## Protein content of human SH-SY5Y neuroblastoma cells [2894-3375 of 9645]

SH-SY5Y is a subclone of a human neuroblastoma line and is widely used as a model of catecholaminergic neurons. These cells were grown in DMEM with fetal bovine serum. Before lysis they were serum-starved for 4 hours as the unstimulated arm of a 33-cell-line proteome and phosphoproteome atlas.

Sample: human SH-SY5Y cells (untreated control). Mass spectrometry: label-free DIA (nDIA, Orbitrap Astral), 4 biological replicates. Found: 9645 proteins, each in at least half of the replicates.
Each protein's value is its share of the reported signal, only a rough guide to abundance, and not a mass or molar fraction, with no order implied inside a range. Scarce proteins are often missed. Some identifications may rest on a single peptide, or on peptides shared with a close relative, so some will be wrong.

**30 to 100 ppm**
gene	name
AACS	Acetoacetyl-CoA synthetase
ABCB1	ATP-dependent translocase ABCB1
ABCB7	Iron-sulfur clusters transporter ABCB7, mitochondrial
ABCC3	ATP-binding cassette sub-family C member 3
ABHD12	Lysophosphatidylserine lipase ABHD12
ABHD14B	Putative protein-lysine deacylase ABHD14B
ABT1	Activator of basal transcription 1
ACADSB	Short/branched chain specific acyl-CoA dehydrogenase, mitochondrial
ACOT9	Acyl-coenzyme A thioesterase 9, mitochondrial
ACP2	Lysosomal acid phosphatase
ACSL1	Long-chain-fatty-acid--CoA ligase 1
ACSL5	Long-chain-fatty-acid--CoA ligase 5
ACTBL2	Beta-actin-like protein 2
ADAM10	Disintegrin and metalloproteinase domain-containing protein 10
AFG2B	ATPase family gene 2 protein homolog B
AGAP3	Arf-GAP with GTPase, ANK repeat and PH domain-containing protein 3
AGFG1	Arf-GAP domain and FG repeat-containing protein 1
AGGF1	Angiogenic factor with G patch and FHA domains 1
AGO1	Protein argonaute-1
AKR7L	Aflatoxin B1 aldehyde reductase member 4
ALDH4A1	Delta-1-pyrroline-5-carboxylate dehydrogenase, mitochondrial
ALG5	Dolichyl-phosphate beta-glucosyltransferase
ALG8	Dolichyl pyrophosphate Glc1Man9GlcNAc2 alpha-1,3-glucosyltransferase
ANAPC4	Anaphase-promoting complex subunit 4
AP3S2	AP-3 complex subunit sigma-2
APOO	MICOS complex subunit MIC26
ARFGEF1	Brefeldin A-inhibited guanine nucleotide-exchange protein 1
ARHGDIB	Rho GDP-dissociation inhibitor 2
ARL6	ADP-ribosylation factor-like protein 6
ARMC6	Armadillo repeat-containing protein 6
ARMC8	Armadillo repeat-containing protein 8
ASCC2	Activating signal cointegrator 1 complex subunit 2
ASCC3	Activating signal cointegrator 1 complex subunit 3
ASDURF	ASNSD1 upstream open reading frame protein
ASF1B	Histone chaperone ASF1B
ATAD2	ATPase family AAA domain-containing protein 2
ATAD2B	ATPase family AAA domain-containing protein 2B
ATG16L1	Autophagy-related protein 16-1
ATM	Serine-protein kinase ATM
ATP2B1	Plasma membrane calcium-transporting ATPase 1
ATP6AP2	Renin receptor
ATP6V0A2	V-type proton ATPase 116 kDa subunit a 2
ATP6V1C1	V-type proton ATPase subunit C 1
AUP1	Lipid droplet-regulating VLDL assembly factor AUP1
AVL9	Late secretory pathway protein AVL9 homolog
B3GAT3	Galactosylgalactosylxylosylprotein 3-beta-glucuronosyltransferase 3
BAG5	BAG family molecular chaperone regulator 5
BAIAP2	BAR/IMD domain-containing adapter protein 2
BCKDHA	2-oxoisovalerate dehydrogenase subunit alpha, mitochondrial
BCKDK	Branched-chain alpha-ketoacid dehydrogenase kinase
BCL2L13	Bcl-2-like protein 13
BIRC6	Dual E2 ubiquitin-conjugating enzyme/E3 ubiquitin-protein ligase BIRC6
BOD1L1	Biorientation of chromosomes in cell division protein 1-like 1
BPTF	Nucleosome-remodeling factor subunit BPTF
BRCC3	Lys-63-specific deubiquitinase BRCC36
BRD1	Bromodomain-containing protein 1
C11orf54	Ester hydrolase C11orf54
C2CD5	C2 domain-containing protein 5
CACNA2D1	Voltage-dependent calcium channel subunit alpha-2/delta-1
CAMK2G	Calcium/calmodulin-dependent protein kinase type II subunit gamma
CBL	E3 ubiquitin-protein ligase CBL
CCDC22	Coiled-coil domain-containing protein 22
CCDC25	Coiled-coil domain-containing protein 25
CCDC86	Coiled-coil domain-containing protein 86
CCDC97	Coiled-coil domain-containing protein 97
CCS	Copper chaperone for superoxide dismutase
CCZ1B/CCZ1	Vacuolar fusion protein CCZ1 homolog B
CDC34	Ubiquitin-conjugating enzyme E2 R1
CDC40	Pre-mRNA-processing factor 17
CDCA8	Borealin
CDH2	Cadherin-2
CDK4	Cyclin-dependent kinase 4
CDK5RAP3	CDK5 regulatory subunit-associated protein 3
CDK7	Cyclin-dependent kinase 7
CDK8	Cyclin-dependent kinase 8
CENPB	Major centromere autoantigen B
CEP250	Centrosome-associated protein CEP250
CEP44	Centrosomal protein of 44 kDa
CHCHD1	Small ribosomal subunit protein mS37
CHMP2A	Charged multivesicular body protein 2a
CIAO1	Probable cytosolic iron-sulfur protein assembly protein CIAO1
CIAO2B	Cytosolic iron-sulfur assembly component 2B
CIP2A	Protein CIP2A
CISD1	CDGSH iron-sulfur domain-containing protein 1
CLASP2	CLIP-associating protein 2
CLPTM1	Putative lipid scramblase CLPTM1
CLTB	Clathrin light chain B
CNPY3	Protein canopy homolog 3
COA3	Cytochrome c oxidase assembly factor 3 homolog, mitochondrial
COG6	Conserved oligomeric Golgi complex subunit 6
COIL	Coilin
CORO7	Coronin-7
COX7A2L	Cytochrome c oxidase subunit 7A2-like, mitochondrial
CPT2	Carnitine O-palmitoyltransferase 2, mitochondrial
CPVL	Probable serine carboxypeptidase CPVL
CRBN	Protein cereblon
CRNKL1	Crooked neck-like protein 1
CRYZL1	Quinone oxidoreductase-like protein 1
CSNK1D	Casein kinase I isoform delta
CSNK1E	Casein kinase I isoform epsilon
CTDSPL2	CTD small phosphatase-like protein 2
CTTNBP2NL	CTTNBP2 N-terminal-like protein
CXADR	Coxsackievirus and adenovirus receptor
DCAF1	DDB1- and CUL4-associated factor 1
DCTD	Deoxycytidylate deaminase
DDC	Aromatic-L-amino-acid decarboxylase
DDX20	Probable ATP-dependent RNA helicase DDX20
DDX31	ATP-dependent DNA helicase DDX31
DDX54	ATP-dependent RNA helicase DDX54
DGCR8	Microprocessor complex subunit DGCR8
DHFR2	Dihydrofolate reductase 2, mitochondrial
DHX29	ATP-dependent RNA helicase DHX29
DHX37	Probable ATP-dependent RNA helicase DHX37
DLG1	Disks large homolog 1
DLK1	Protein delta homolog 1
DMAC1	Distal membrane-arm assembly complex protein 1
DMAP1	DNA methyltransferase 1-associated protein 1
DNAAF10	Dynein axonemal assembly factor 10
DNAJB6	DnaJ homolog subfamily B member 6
DNAJC3	DnaJ homolog subfamily C member 3
DNM1	Dynamin-1
DPH5	Diphthine methyl ester synthase
DRG2	Developmentally-regulated GTP-binding protein 2
DST	Dystonin
EEFSEC	Selenocysteine-specific elongation factor
EMC4	ER membrane protein complex subunit 4
EMC7	Endoplasmic reticulum membrane protein complex subunit 7
EMILIN1	EMILIN-1
EML3	Echinoderm microtubule-associated protein-like 3
ENDOG	Endonuclease G, mitochondrial
EPHA2	Ephrin type-A receptor 2
ERBB4	Receptor tyrosine-protein kinase erbB-4
ERC1	ELKS/Rab6-interacting/CAST family member 1
ERLEC1	Endoplasmic reticulum lectin 1
EXOC1	Exocyst complex component 1
EXOC5	Exocyst complex component 5
FAH	Fumarylacetoacetase
FAM162A	Protein FAM162A
FARP1	FERM, ARHGEF and pleckstrin domain-containing protein 1
FCF1	rRNA-processing protein FCF1 homolog
FERMT1	Fermitin family homolog 1
FHIP2A	FHF complex subunit HOOK interacting protein 2A
FLYWCH2	FLYWCH family member 2
FMC1	Protein FMC1 homolog
FMR1	Fragile X messenger ribonucleoprotein 1
FNTB	Protein farnesyltransferase subunit beta
FSD1	Fibronectin type III and SPRY domain-containing protein 1
FTO	Alpha-ketoglutarate-dependent dioxygenase FTO
FUCA1	Tissue alpha-L-fucosidase
FUCA2	Plasma alpha-L-fucosidase
G6PC3	Glucose-6-phosphatase 3
GABARAPL1	Gamma-aminobutyric acid receptor-associated protein-like 1
GATD1	Glutamine amidotransferase-like class 1 domain-containing protein 1
GBF1	Golgi-specific brefeldin A-resistance guanine nucleotide exchange factor 1
GFPT2	Glutamine--fructose-6-phosphate aminotransferase [isomerizing] 2
GGA1	ADP-ribosylation factor-binding protein GGA1
GHITM	Growth hormone-inducible transmembrane protein
GIPC1	PDZ domain-containing protein GIPC1
GLRX5	Glutaredoxin-related protein 5, mitochondrial
GMPPA	Mannose-1-phosphate guanylyltransferase regulatory subunit alpha
GNG4	Guanine nucleotide-binding protein G(I)/G(S)/G(O) subunit gamma-4
GOLIM4	Golgi integral membrane protein 4
GPAT4	Glycerol-3-phosphate acyltransferase 4
GPATCH4	G patch domain-containing protein 4
GPC2	Glypican-2
GPRIN1	G protein-regulated inducer of neurite outgrowth 1
GPT2	Alanine aminotransferase 2
GPX4	Phospholipid hydroperoxide glutathione peroxidase GPX4
GRIPAP1	GRIP1-associated protein 1
GSK3A	Glycogen synthase kinase-3 alpha
GSTT2	Glutathione S-transferase theta-2
GTF2A1	Transcription initiation factor IIA subunit 1
GTF2E1	General transcription factor IIE subunit 1
GTF2IRD2B	General transcription factor II-I repeat domain-containing protein 2B
GUK1	Guanylate kinase
GYS1	Glycogen [starch] synthase, muscle
HACD2	Very-long-chain (3R)-3-hydroxyacyl-CoA dehydratase 2
HAGH	Hydroxyacylglutathione hydrolase, mitochondrial
HDAC6	Protein deacetylase HDAC6
HDDC2	5'-deoxynucleotidase HDDC2
HEATR3	HEAT repeat-containing protein 3
HERC1	Probable E3 ubiquitin-protein ligase HERC1
HIF1AN	Hypoxia-inducible factor 1-alpha inhibitor
HK3	Hexokinase-3
HLTF	Helicase-like transcription factor
HTATSF1	17S U2 SnRNP complex component HTATSF1
IFIT5	Interferon-induced protein with tetratricopeptide repeats 5
INIP	SOSS complex subunit C
INPPL1	Phosphatidylinositol 3,4,5-trisphosphate 5-phosphatase 2
INTS12	Integrator complex subunit 12
INTS13	Integrator complex subunit 13
INTS3	Integrator complex subunit 3
IST1	IST1 homolog
ITGA3	Integrin alpha-3
JUP	Junction plakoglobin
KGD4	Alpha-ketoglutarate dehydrogenase component 4
KIF23	Kinesin-like protein KIF23
KPNA1	Importin subunit alpha-5
KPNA4	Importin subunit alpha-3
KPNA6	Importin subunit alpha-7
LAMB1	Laminin subunit beta-1
LEMD2	LEM domain-containing protein 2
LEMD3	Inner nuclear membrane protein Man1
LIMCH1	LIM and calponin homology domains-containing protein 1
LIPA	Lysosomal acid lipase/cholesteryl ester hydrolase
LNPEP	Leucyl-cystinyl aminopeptidase
LPCAT1	Lysophosphatidylcholine acyltransferase 1
LRBA	Lipopolysaccharide-responsive and beige-like anchor protein
LRP1	Prolow-density lipoprotein receptor-related protein 1
LRRFIP1	Leucine-rich repeat flightless-interacting protein 1
LRRFIP2	Leucine-rich repeat flightless-interacting protein 2
LSM12	Protein LSM12
LYAR	Cell growth-regulating nucleolar protein
LYPLAL1	Lysophospholipase-like protein 1
LYRM7	Complex III assembly factor LYRM7
LZTFL1	Leucine zipper transcription factor-like protein 1
MACROD1	ADP-ribose glycohydrolase MACROD1
MAN2C1	Alpha-mannosidase 2C1
MARK2	Serine/threonine-protein kinase MARK2
MBNL1	Muscleblind-like protein 1
MDP1	Magnesium-dependent phosphatase 1
MED15	Mediator of RNA polymerase II transcription subunit 15
MED30	Mediator of RNA polymerase II transcription subunit 30
MEN1	Menin
METTL1	tRNA (guanine-N(7)-)-methyltransferase
MFF	Mitochondrial fission factor
MGA	MAX gene-associated protein
MIA3	Transport and Golgi organization protein 1 homolog
MICAL1	[F-actin]-monooxygenase MICAL1
MON2	Protein MON2 homolog
MPI	Mannose-6-phosphate isomerase
MRM3	rRNA methyltransferase 3, mitochondrial
MRPL44	Large ribosomal subunit protein mL44
MRPL47	Large ribosomal subunit protein uL29m
MRPS21	Small ribosomal subunit protein bS21m
MRPS26	Small ribosomal subunit protein mS26
MRPS33	Small ribosomal subunit protein mS33
MSI1	RNA-binding protein Musashi homolog 1
MSTO1	Protein misato homolog 1
MT-ATP6	ATP synthase F(0) complex subunit a
MT-ND1	NADH-ubiquinone oxidoreductase chain 1
MTPAP	Poly(A) RNA polymerase, mitochondrial
MTR	Methionine synthase
MYO6	Unconventional myosin-VI
NAA40	N-alpha-acetyltransferase 40
NARS2	Asparaginyl-tRNA synthetase
NCAM1	Neural cell adhesion molecule 1
NDC1	Nucleoporin NDC1
NDUFA3	NADH dehydrogenase [ubiquinone] 1 alpha subcomplex subunit 3
NDUFA7	NADH dehydrogenase [ubiquinone] 1 alpha subcomplex subunit 7
NDUFAF7	Protein arginine methyltransferase NDUFAF7, mitochondrial
NECAP2	Adaptin ear-binding coat-associated protein 2
NKIRAS2	NF-kappa-B inhibitor-interacting Ras-like protein 2
NME7	Nucleoside diphosphate kinase homolog 7
NNAT	Neuronatin
NOL9	Polynucleotide 5'-hydroxyl-kinase NOL9
NOP10	H/ACA ribonucleoprotein complex subunit 3
NOP9	Nucleolar protein 9
NRCAM	Neuronal cell adhesion molecule
NSMCE3	Non-structural maintenance of chromosomes element 3 homolog
NTMT1	N-terminal Xaa-Pro-Lys N-methyltransferase 1
NUDT16L1	Tudor-interacting repair regulator protein
NUP42	Nucleoporin NUP42
OCRL	Inositol polyphosphate 5-phosphatase OCRL
OGA	Protein O-GlcNAcase
ORC2	Origin recognition complex subunit 2
ORC3	Origin recognition complex subunit 3
ORC4	Origin recognition complex subunit 4
OTUD6B	Deubiquitinase OTUD6B
OTULINL	Inactive ubiquitin thioesterase OTULINL
PAK1IP1	p21-activated protein kinase-interacting protein 1
PALM	Paralemmin-1
PARVA	Alpha-parvin
PCCB	Propionyl-CoA carboxylase beta chain, mitochondrial
PCF11	Pre-mRNA cleavage complex 2 protein Pcf11
PCLAF	PCNA-associated factor
PDCL	Phosducin-like protein
PDHX	Pyruvate dehydrogenase protein X component, mitochondrial
PDLIM2	PDZ and LIM domain protein 2
PDPR	Pyruvate dehydrogenase phosphatase regulatory subunit, mitochondrial
PDRG1	p53 and DNA damage-regulated protein 1
PEX14	Peroxisomal membrane protein PEX14
PEX19	Peroxisomal biogenesis factor 19
PGGT1B	Geranylgeranyl transferase type-1 subunit beta
PIGS	GPI-anchor transamidase component PIGS
PIGT	GPI-anchor transamidase component PIGT
PIK3C2A	Phosphatidylinositol 4-phosphate 3-kinase C2 domain-containing subunit alpha
PIK3C3	Phosphatidylinositol 3-kinase catalytic subunit type 3
PIK3R4	Phosphoinositide 3-kinase regulatory subunit 4
PITRM1	Presequence protease, mitochondrial
PKN1	Serine/threonine-protein kinase N1
PLBD2	Putative phospholipase B-like 2
PLSCR3	Phospholipid scramblase 3
PLXNB2	Plexin-B2
PNKD	Probable thioesterase PNKD
POFUT1	GDP-fucose protein O-fucosyltransferase 1
POGLUT1	Protein O-glucosyltransferase 1
POGLUT2	Protein O-glucosyltransferase 2
POGLUT3	Protein O-glucosyltransferase 3
POLD3	DNA polymerase delta subunit 3
POLG2	DNA polymerase subunit gamma-2
POLR1A	DNA-directed RNA polymerase I subunit RPA1
POLR3A	DNA-directed RNA polymerase III subunit RPC1
POLRMT	DNA-directed RNA polymerase, mitochondrial
POM121C	Nuclear envelope pore membrane protein POM 121C
PPHLN1	Periphilin-1
PPIP5K2	Inositol hexakisphosphate and diphosphoinositol-pentakisphosphate kinase 2
PPP1R11	E3 ubiquitin-protein ligase PPP1R11
PPP1R9A	Neurabin-1
PPP2R1B	Serine/threonine-protein phosphatase 2A 65 kDa regulatory subunit A beta isoform
PPP6C	Serine/threonine-protein phosphatase 6 catalytic subunit
PPWD1	Peptidylprolyl isomerase domain and WD repeat-containing protein 1
PRR36	Proline-rich protein 36
PSAP	Prosaposin
PSME4	Proteasome activator complex subunit 4
PTBP3	Polypyrimidine tract-binding protein 3
PTP4A2	Protein tyrosine phosphatase type IVA 2
PTPN9	Tyrosine-protein phosphatase non-receptor type 9
PURA	Transcriptional activator protein Pur-alpha
PWP1	Periodic tryptophan protein 1 homolog
QRICH1	Transcriptional regulator QRICH1
QTRT2	Queuine tRNA-ribosyltransferase accessory subunit 2
RAB32	Ras-related protein Rab-32
RAB8B	Ras-related protein Rab-8B
RABGAP1	Rab GTPase-activating protein 1
RAD18	E3 ubiquitin-protein ligase RAD18
RAI14	Ankycorbin
RALB	Ras-related protein Ral-B
RAP2A	Ras-related protein Rap-2a
RASA1	Ras GTPase-activating protein 1
RBBP5	Retinoblastoma-binding protein 5
RBBP9	Serine hydrolase RBBP9
RBM15B	Putative RNA-binding protein 15B
RBM5	RNA-binding protein 5
RBMS1	RNA-binding motif, single-stranded-interacting protein 1
RBMX2	RNA-binding motif protein, X-linked 2
RBPJ	Recombining binding protein suppressor of hairless
RCOR3	REST corepressor 3
RDH13	Retinol dehydrogenase 13
REPS1	RalBP1-associated Eps domain-containing protein 1
RHOC	Rho-related GTP-binding protein RhoC
RIC8B	Chaperone Ric-8B
RIF1	Telomere-associated protein RIF1
RNASET2	Ribonuclease T2
RPIA	Ribose-5-phosphate isomerase
RPS29	Small ribosomal subunit protein uS14
RPS6KB1	Ribosomal protein S6 kinase beta-1
RPTOR	Regulatory-associated protein of mTOR
RRP8	Ribosomal RNA-processing protein 8
RUFY3	Protein RUFY3
RWDD1	RWD domain-containing protein 1
SAMD1	Sterile alpha motif domain-containing protein 1
SAP130	Histone deacetylase complex subunit SAP130
SASS6	Spindle assembly abnormal protein 6 homolog
SCAF1	Splicing factor, arginine/serine-rich 19
SCAF4	SR-related and CTD-associated factor 4
SCAF8	SR-related and CTD-associated factor 8
SCLY	Selenocysteine lyase
SENP3	Sentrin-specific protease 3
SERPINB8	Serpin B8
SFN	14-3-3 protein sigma
SFSWAP	Splicing factor, suppressor of white-apricot homolog
SHMT1	Serine hydroxymethyltransferase, cytosolic
SIGMAR1	Sigma non-opioid intracellular receptor 1
SLAIN2	SLAIN motif-containing protein 2
SLC12A2	Solute carrier family 12 member 2
SLC27A4	Long-chain fatty acid transport protein 4
SMAD1	Mothers against decapentaplegic homolog 1
SMAD2	Mothers against decapentaplegic homolog 2
SMARCAD1	SWI/SNF-related matrix-associated actin-dependent regulator of chromatin subfamily A containing DEAD/H box 1
SMIM20	Small integral membrane protein 20
SMPD4	Sphingomyelin phosphodiesterase 4
SMYD3	Histone-lysine N-methyltransferase SMYD3
SNCA	Alpha-synuclein
SNTB2	Beta-2-syntrophin
SNX17	Sorting nexin-17
SNX4	Sorting nexin-4
SNX7	Sorting nexin-7
SOAT1	Sterol O-acyltransferase 1
SORT1	Sortilin
SPAST	Spastin
SPATA7	Spermatogenesis-associated protein 7
SPR	Sepiapterin reductase
SPRYD4	SPRY domain-containing protein 4
SRGAP2	SLIT-ROBO Rho GTPase-activating protein 2
SRPK1	SRSF protein kinase 1
SSBP3	Single-stranded DNA-binding protein 3
STAG1	Cohesin subunit SA-1
STAM2	Signal transducing adapter molecule 2
STAMBP	STAM-binding protein
STAT5A	Signal transducer and activator of transcription 5A
STAU2	Double-stranded RNA-binding protein Staufen homolog 2
STRIP1	Striatin-interacting protein 1
STRN	Striatin
STRN3	Striatin-3
STRN4	Striatin-4
STX10	Syntaxin-10
SUGP2	SURP and G-patch domain-containing protein 2
SUN1	SUN domain-containing protein 1
SUPV3L1	ATP-dependent RNA helicase SUPV3L1, mitochondrial
SURF1	Surfeit locus protein 1
SWAP70	Switch-associated protein 70
TAF9	Transcription initiation factor TFIID subunit 9
TAOK1	Serine/threonine-protein kinase TAO1
TAPBP	Tapasin
TARBP2	RISC-loading complex subunit TARBP2
TARS2	Threonine--tRNA ligase, mitochondrial
TBC1D13	TBC1 domain family member 13
TBC1D24	TBC1 domain family member 24
TBK1	Serine/threonine-protein kinase TBK1
TERF2	Telomeric repeat-binding factor 2
TERF2IP	Telomeric repeat-binding factor 2-interacting protein 1
TFAP2A	Transcription factor AP-2-alpha
TFB1M	Dimethyladenosine transferase 1, mitochondrial
TGIF2LX	Homeobox protein TGIF2LX
TGS1	Trimethylguanosine synthase
THAP11	THAP domain-containing protein 11
THOC5	THO complex subunit 5
TIMELESS	Protein timeless homolog
TIMM8A	Mitochondrial import inner membrane translocase subunit Tim8 A
TMEM11	Transmembrane protein 11, mitochondrial
TMEM201	Transmembrane protein 201
TMEM263	Transmembrane protein 263
TMEM30A	Cell cycle control protein 50A
TMPRSS9	Transmembrane protease serine 9
TNS3	Tensin-3
TP53RK	EKC/KEOPS complex subunit TP53RK
TRAF2	TNF receptor-associated factor 2
TRIAP1	TP53-regulated inhibitor of apoptosis 1
TRIP11	Thyroid receptor-interacting protein 11
TSC22D1	TSC22 domain family protein 1
TST	Thiosulfate sulfurtransferase
TSTD1	Thiosulfate:glutathione sulfurtransferase
TUBGCP3	Gamma-tubulin complex component 3
TXLNG	Gamma-taxilin
TXNL4A	Thioredoxin-like protein 4A
UBE2G1	Ubiquitin-conjugating enzyme E2 G1
UBE2Q1	Ubiquitin-conjugating enzyme E2 Q1
UBE2Z	Ubiquitin-conjugating enzyme E2 Z
UBE3A	Ubiquitin-protein ligase E3A
UBE3C	Ubiquitin-protein ligase E3C
UBR5	E3 ubiquitin-protein ligase UBR5
UFSP2	Ufm1-specific protease 2
UNG	Uracil-DNA glycosylase
UPF2	Regulator of nonsense transcripts 2
UQCRFS1	Cytochrome b-c1 complex subunit Rieske, mitochondrial
URB2	Unhealthy ribosome biogenesis protein 2 homolog
USP15	Ubiquitin carboxyl-terminal hydrolase 15
USP24	Ubiquitin carboxyl-terminal hydrolase 24
USP47	Ubiquitin carboxyl-terminal hydrolase 47
VAMP7	Vesicle-associated membrane protein 7
VCPIP1	Deubiquitinating protein VCPIP1
VEZF1	Vascular endothelial zinc finger 1
VPS13C	Intermembrane lipid transfer protein VPS13C
VPS25	Vacuolar protein-sorting-associated protein 25
VPS28	Vacuolar protein sorting-associated protein 28 homolog
VPS45	Vacuolar protein sorting-associated protein 45
VPS4A	Vacuolar protein sorting-associated protein 4A
VPS51	Vacuolar protein sorting-associated protein 51 homolog
VPS52	Vacuolar protein sorting-associated protein 52 homolog
VSNL1	Visinin-like protein 1
VTI1B	Vesicle transport through interaction with t-SNAREs homolog 1B
WAC	WW domain-containing adapter protein with coiled-coil
WDR11	WD repeat-containing protein 11
WDR4	tRNA (guanine-N(7)-)-methyltransferase non-catalytic subunit WDR4
WDR6	tRNA (34-2'-O)-methyltransferase regulator WDR6
WDR70	WD repeat-containing protein 70
WDR74	WD repeat-containing protein 74
WDR75	WD repeat-containing protein 75
WLS	Protein wntless homolog
WNK1	Serine/threonine-protein kinase WNK1
WRNIP1	ATPase WRNIP1
WTAP	Pre-mRNA-splicing regulator WTAP
YEATS4	YEATS domain-containing protein 4
YIPF5	Protein YIPF5
YRDC	Threonylcarbamoyl-AMP synthase
ZC3H18	Zinc finger CCCH domain-containing protein 18
ZC3H7A	Zinc finger CCCH domain-containing protein 7A
ZCCHC8	Zinc finger CCHC domain-containing protein 8
ZMAT2	Zinc finger matrin-type protein 2
ZMYM2	Zinc finger MYM-type protein 2
ZNF622	Cytoplasmic 60S subunit biogenesis factor ZNF622